## Canis lupus ATP6V1A H(+)-transporting two-sector ATPase

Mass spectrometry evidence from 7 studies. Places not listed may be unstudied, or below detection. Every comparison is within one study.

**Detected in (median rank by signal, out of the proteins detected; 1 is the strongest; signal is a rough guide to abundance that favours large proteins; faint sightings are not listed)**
* mammary tumor; rank 390 of 2000 (1 study)
* endothelial colony-forming cells; rank 750 of 7200 (1 study)
* SI-6 cells (Canis lupus familiaris with Influenza A virus); rank 560 of 1300 (1 study)
* MDCK cells (Canis lupus familiaris with Influenza A virus); rank 600 of 1300 (1 study)

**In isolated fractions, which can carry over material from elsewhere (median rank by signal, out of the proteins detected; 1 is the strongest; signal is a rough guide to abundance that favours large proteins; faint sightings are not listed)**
* dog uterine stromal cells, extracellular vesicles; rank 470 of 2200 (1 study)
* ileum, mucus; rank 900 of 3100 (1 study)
* duodenum, mucus; rank 960 of 3300 (1 study)
* jejunum, mucus; rank 1000 of 3500 (1 study)
* distal colon, mucus; rank 1000 of 3600 (1 study)

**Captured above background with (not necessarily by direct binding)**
* BirA*-Afadin fusions vs BirA* alone, in streptavidin pull-downs of biotinylated proteins from MDCK T23 cells: 3.6-fold (n=2)
* Pals1-APEX2-EGFP with H2O2 (0 min) vs no-peroxide control, in streptavidin pull-downs of APEX2 proximity-labelled proteins from MDCK-II cells: 6-fold (n=3)